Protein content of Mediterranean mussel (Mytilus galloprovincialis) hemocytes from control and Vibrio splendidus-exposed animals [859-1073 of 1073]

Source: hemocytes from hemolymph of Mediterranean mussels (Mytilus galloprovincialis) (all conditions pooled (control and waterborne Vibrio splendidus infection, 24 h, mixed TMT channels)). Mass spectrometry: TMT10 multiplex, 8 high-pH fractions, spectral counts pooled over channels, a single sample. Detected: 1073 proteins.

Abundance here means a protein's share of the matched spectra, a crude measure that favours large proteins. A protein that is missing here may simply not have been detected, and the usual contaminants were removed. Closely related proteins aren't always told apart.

gene	description	abundance (%)
MGAL_10B059876	DnaJ homolog subfamily C member 3	0.033
MGAL_10B008365	PDZ GRASP-type domain-containing protein	0.033
MGAL_10B014960	Uncharacterized protein	0.033
MGAL_10B014513	Electron transfer flavoprotein subunit beta	0.033
MGAL_10B018844	Electron transfer flavoprotein subunit alpha	0.033
MGAL_10B041254	Peptide chain release factor subunit 3	0.033
MGAL_10B081295	Uncharacterized protein	0.033
MGAL_10B086985	phosphoglucomutase (alpha-D-glucose-1,6-bisphosphate-dependent)	0.033
MGAL_10B092341A	ENTH domain-containing protein	0.033
MGAL_10B059249	Aldehyde dehydrogenase (NAD+)	0.033
MGAL_10B069319	Uncharacterized protein	0.033
MGAL_10B030370	IMP dehydrogenase	0.033
MGAL_10B086168	Large ribosomal subunit protein eL34	0.033
MGAL_10B061752	phosphatidylinositol-3,4,5-trisphosphate 5-phosphatase	0.033
MGAL_10B082718	Chromo domain-containing protein	0.033
MGAL_10B023686	Dual oxidase maturation factor 1	0.033
MGAL_10B090584	2-oxoglutarate dehydrogenase, mitochondrial	0.033
MGAL_10B091914	Thioredoxin domain-containing protein 17	0.033
MGAL_10B021265	Apextrin C-terminal domain-containing protein	0.033
MGAL_10B023796	Retinol-binding protein 4	0.024
MGAL_10B024099	ATP-dependent (S)-NAD(P)H-hydrate dehydratase	0.024
MGAL_10B075027	VWFD domain-containing protein	0.024
MGAL_10B018105	NCK-associated protein 1	0.024
MGAL_10B064668	3-hydroxyanthranilate 3,4-dioxygenase	0.024
MGAL_10B009900	C-type lectin domain-containing protein	0.024
MGAL_10B076692	methylmalonyl-CoA mutase	0.024
MGAL_10B075704	Thioredoxin	0.024
MGAL_10B011369	Heparan sulfate proteoglycan 2 (Perlecan)	0.024
MGAL_10B007939	mitogen-activated protein kinase kinase	0.024
MGAL_10B033588	Dynein light intermediate chain	0.024
MGAL_10B048734	Serine hydroxymethyltransferase	0.024
MGAL_10B035537	Uncharacterized protein	0.024
MGAL_10B064650	MOB kinase activator 3B	0.024
MGAL_10B078756	UspA domain-containing protein	0.024
MGAL_10B061204	Tubulin beta chain	0.024
MGAL_10B067886	protein-glutamine gamma-glutamyltransferase	0.024
MGAL_10B019678	Receptor expression-enhancing protein	0.024
MGAL_10B093231	Transcriptional coactivator p15 (PC4) C-terminal domain-containing protein	0.024
MGAL_10B086507	Rieske domain-containing protein	0.024
MGAL_10B069846	THO complex subunit 4	0.024
MGAL_10B012472	Deltamethrin resistance protein prag01 domain-containing protein	0.024
MGAL_10B012135	Glycine hydroxymethyltransferase	0.024
MGAL_10B049479	LDLR chaperone MESD	0.024
MGAL_10B027626	Enoyl-CoA delta isomerase 1, mitochondrial	0.024
MGAL_10B070700	Aldoketomutase	0.024
MGAL_10B064973	Uncharacterized protein	0.024
MGAL_10B027368	Reticulocalbin-3	0.024
MGAL_10B007503	Glutaredoxin 3	0.024
MGAL_10B071212	Guanine nucleotide-binding protein subunit gamma	0.024
MGAL_10B088974	H-type lectin domain-containing protein	0.024
MGAL_10B093427	Signal transducer and activator of transcription 5B	0.024
MGAL_10B079817	E3 ubiquitin-protein ligase LRSAM1	0.024
MGAL_10B027354	ADP-ribosylation factor GTPase-activating protein 2/3	0.024
MGAL_10B051671	C-terminal-binding protein 2	0.024
MGAL_10B061145	Hexosyltransferase	0.024
U3GM45	3-hydroxyacyl-CoA dehydrogenase type-2	0.024
MGAL_10B004673	Actin beta/gamma 1	0.024
MGAL_10B057605	Enolase	0.024
AM593_06280	C1q domain-containing protein	0.024
MGAL_10B092349B	Splicing factor 3B subunit 1	0.024
MGAL_10B056765	Bifunctional purine biosynthesis protein ATIC	0.024
MGAL_10B088787	Proteasome subunit alpha type-2	0.024
MGAL_10B040147	Striatin 1/3/4	0.024
MGAL_10B024018	Heterogeneous nuclear ribonucleoprotein A1/A3	0.024
MGAL_10B052685	small monomeric GTPase	0.024
MGAL_10B063610	Ras-related protein Rab-10	0.024
MGAL_10B033594	Fucolectin tachylectin-4 pentraxin-1 domain-containing protein	0.024
MGAL_10B040587	Adiponectin	0.024
MGAL_10B024948	Xaa-Pro dipeptidase	0.024
AM593_02309	Kazal-like domain-containing protein	0.024
MGAL_10B071160	Proteasome subunit beta	0.024
MGAL_10B028728	Cystatin-A/B	0.024
MGAL_10B065708	P-type domain-containing protein	0.024
MGAL_10B042013	Purine nucleoside phosphorylase	0.024
MGAL_10B092287	Choline dehydrogenase	0.024
MGAL_10B050541	Purple acid phosphatase	0.024
MGAL_10B067211	small monomeric GTPase	0.024
MGAL_10B010067	Uncharacterized protein	0.024
MGAL_10B030242	Splicing factor, arginine/serine-rich 2	0.024
MGAL_10B011767	Hydroxyacid-oxoacid transhydrogenase	0.024
MGAL_10B032754	Maleylacetoacetate isomerase	0.024
MGAL_10B021019	Translocon-associated protein subunit beta	0.024
MGAL_10B034854	Thioredoxin 1	0.024
MGAL_10B014408	Speckle targeted PIP5K1A-regulated poly(A) polymerase	0.024
MGAL_10B052296	Translation initiation factor 4B	0.024
MGAL_10B038405	Glutamine synthetase	0.024
MGAL_10B044473	Cytochrome b-c1 complex subunit 6	0.024
MGAL_10B022156	Uncharacterized protein	0.024
MGAL_10B084437	Twinfilin	0.024
MGAL_10B029140	P-type domain-containing protein	0.024
MGAL_10B054977	BRO1 domain-containing protein	0.024
MGAL_10B040323	26S proteasome non-ATPase regulatory subunit 6	0.024
MGAL_10B024275	Methylglutaconyl-CoA hydratase	0.024
MGAL_10B043909	Beta-chimaerin	0.024
MGAL_10B086676	4-hydroxyphenylpyruvate dioxygenase	0.024
MGAL_10B041213	Protein kinase C	0.024
MGAL_10B000739	Adenosine deaminase	0.024
MGAL_10B029924	DNA damage-inducible protein 1	0.024
MGAL_10B053135	Uncharacterized protein	0.024
MGAL_10B051708	Importin subunit alpha	0.024
MGAL_10B083068	Programmed cell death protein 5	0.024
MGAL_10B047710	MICAL-like protein	0.024
MGAL_10B076445	Phospholipid scramblase	0.024
MGAL_10B003765	Hsp90 chaperone protein kinase-targeting subunit	0.024
MGAL_10B085375	3-hydroxyisobutyrate dehydrogenase	0.024
MGAL_10B076916	Phosphoinositide phospholipase C	0.024
MGAL_10B036217	Uncharacterized protein	0.024
MGAL_10B002216	UDP-glucose 4-epimerase	0.024
MGAL_10B027850	EF-hand domain-containing protein	0.024
MGAL_10B048835	NADH dehydrogenase (Ubiquinone) Fe-S protein 8	0.024
MGAL_10B091000	S-phase kinase-associated protein 1	0.024
MGAL_10B031780	Uncharacterized protein	0.024
MGAL_10B073646	Xaa-Pro aminopeptidase	0.024
MGAL_10B086191	Cytosolic nonspecific dipeptidase	0.024
MGAL_10B006256	Solute carrier family 25 (Mitochondrial phosphate transporter), member 3	0.024
MGAL_10B025946	Sorting nexin-9/18/33	0.024
MGAL_10B042192	Eukaryotic translation initiation factor 3 subunit L	0.024
MGAL_10B048711	26S proteasome non-ATPase regulatory subunit 13	0.024
MGAL_10B059174	fructose-bisphosphatase	0.024
MGAL_10B028366	Mitochondrial-processing peptidase subunit beta	0.024
MGAL_10B081789	peptidylprolyl isomerase	0.024
MGAL_10B048457	Dedicator of cytokinesis protein 1	0.024
MGAL_10B017802	Diazepam-binding inhibitor (GABA receptor modulator, acyl-CoA-binding protein)	0.024
MGAL_10B043190	Band 7 domain-containing protein	0.024
MGAL_10B024937	SAM domain-containing protein	0.024
MGAL_10B017151	Protein CWC15	0.024
MGAL_10B011385	Tumor necrosis factor ligand superfamily member 10	0.024
MGAL_10B057936	Stalled ribosome sensor GCN1-like HEAT repeats region domain-containing protein	0.024
MGAL_10B077137	Fibrinogen C-terminal domain-containing protein	0.024
MGAL_10B007264	Short-chain collagen C4-like	0.024
MGAL_10B019749	Heterogeneous nuclear ribonucleoprotein U-like protein 1	0.024
MGAL_10B034574	TNF receptor-associated protein 1	0.024
MGAL_10B041428	vesicle-fusing ATPase	0.024
MGAL_10B045916	Deubiquitinating enzyme eIF3f	0.024
MGAL_10B018154	Long-chain-fatty-acid--CoA ligase	0.024
MGAL_10B050587	non-specific serine/threonine protein kinase	0.024
MGAL_10B056198	Protein LSM14	0.024
MGAL_10B071696	Lipoma-prefererred partner	0.024
MGAL_10B020689	Caspase 7	0.024
MGAL_10B058231	SLIT-ROBO Rho GTPase activating protein	0.024
MGAL_10B036714	glutamate--tRNA ligase	0.024
MGAL_10B013381	Histidine-specific methyltransferase SAM-dependent domain-containing protein	0.024
MGAL_10B071857	All-trans-retinol dehydrogenase (NAD+)	0.024
MGAL_10B057028	Tyrosine--tRNA ligase	0.024
MGAL_10B040746	U1 small nuclear ribonucleoprotein 70 kDa	0.024
MGAL_10B012949	Acetyl-coenzyme A synthetase	0.024
MGAL_10B000244	Membrane-associated progesterone receptor component	0.024
MGAL_10B023457	Signal recognition particle 54 kDa protein	0.024
MGAL_10B083158	Putative selenate reductase molybdopterin-binding subunit	0.024
MGAL_10B090091	Glucose-methanol-choline oxidoreductase N-terminal domain-containing protein	0.024
MGAL_10B054022	Dihydrolipoyllysine-residue succinyltransferase component of 2-oxoglutarate dehydrogenase complex, mitochondrial	0.024
MGAL_10B027985	V-type proton ATPase subunit a	0.024
MGAL_10B002635	Phosphoacetylglucosamine mutase	0.024
MGAL_10B061151	Pre-mRNA-processing factor 19	0.024
MGAL_10B074860	EF-hand domain-containing protein	0.024
MGAL_10B055884	Methylmalonyl-CoA epimerase, mitochondrial	0.024
MGAL_10B072729	UspA domain-containing protein	0.024
MGAL_10B046055	Selenide, water dikinase	0.024
MGAL_10B038429	Serine/threonine-protein kinase TTK/MPS1	0.024
MGAL_10B035021	DNA sliding clamp PCNA	0.024
MGAL_10B078904	Thioredoxin domain-containing protein	0.024
LSM8	U6 snRNA-associated Sm-like protein LSm8	0.024
MGAL_10B079328	Calcium binding protein 39	0.024
MGAL_10B063965	Uncharacterized protein	0.024
MGAL_10B058403	Syntaxin-7	0.024
MGAL_10B064751	Pre-mRNA-processing-splicing factor 8	0.024
MGAL_10B029499	Neural cell adhesion molecule	0.024
MGAL_10B088625	CUB domain-containing protein	0.024
MGAL_10B082908	Methyltransferase FkbM domain-containing protein	0.024
MGAL_10B068242	Large ribosomal subunit protein uL29	0.024
MGAL_10B003710	E3 ubiquitin-protein ligase HERC4	0.024
MGAL_10B028315	Chitin-binding type-4 domain-containing protein	0.024
MGAL_10B048562	Cathepsin L	0.024
MGAL_10B014888	Importin-5	0.024
MGAL_10B053530	Uncharacterized protein	0.024
MGAL_10B054916	Ataxin-2 C-terminal domain-containing protein	0.024
MGAL_10B019395	Uncharacterized protein	0.024
MGAL_10B047894	Gram-negative bacteria-binding protein 1	0.024
MGAL_10B088253	Cytochrome b-c1 complex subunit 7	0.024
MGAL_10B077171	Mitochondrial import inner membrane translocase subunit	0.024
MGAL_10B090163	Pumilio RNA-binding family	0.024
MGAL_10B066744	Proteasome subunit beta	0.024
MGAL_10B039474	Charged multivesicular body protein 1	0.024
MGAL_10B046878	Selenoprotein F/M domain-containing protein	0.024
MGAL_10B009719	non-specific serine/threonine protein kinase	0.024
MGAL_10B030363	Uncharacterized protein	0.024
MGAL_10B092677	c-Myc-binding protein	0.024
MGAL_10B020906	Histone H1/5	0.024
MGAL_10B007397	P-type Ca(2+) transporter	0.024
MGAL_10B046844	10 kDa heat shock protein, mitochondrial	0.024
MGAL_10B026587	WD repeat-containing protein 61	0.024
MGAL_10B022127	Programmed cell death protein 4	0.024
MGAL_10B084403	Death-associated protein 1	0.024
MGAL_10B039759	Protein phosphatase 1 regulatory subunit 7	0.024
MGAL_10B033792	Signal recognition particle subunit SRP68	0.024
MGAL_10B011122	Thioredoxin	0.024
MGAL_10B024051	Uncharacterized protein	0.024
MGAL_10B043233	Casein kinase I isoform alpha	0.024
MGAL_10B030098	Splicing factor 3B subunit 3	0.024
MGAL_10B024898	non-specific serine/threonine protein kinase	0.024
MGAL_10B037203	phosphoenolpyruvate mutase	0.024
MGAL_10B038214	Uncharacterized protein	0.024
MGAL_10B017931	Phosphatidylinositol transfer protein N-terminal domain-containing protein	0.024
MGAL_10B029769	U6 snRNA-associated Sm-like protein LSm7	0.024
MGAL_10B020793	C2 domain-containing protein	0.024
MGAL_10B015069	Serpin B	0.024
MGAL_10B010952	Catalase	0.024
MGAL_10B034825	Coiled-coil domain-containing protein 6	0.024
MGAL_10B000197	protein-tyrosine-phosphatase	0.024
MGAL_10B023465	Acetyl-CoA acyltransferase 2	0.024
MGAL_10B092394B	KOW domain-containing protein	0.024
MGAL_10B053531	Eukaryotic translation initiation factor 3 subunit K	0.024
MGAL_10B077453	E2 NEDD8-conjugating enzyme	0.024
MGAL_10B073929	Sulfite oxidase	0.024
MGAL_10B062935	Uncharacterized protein	0.024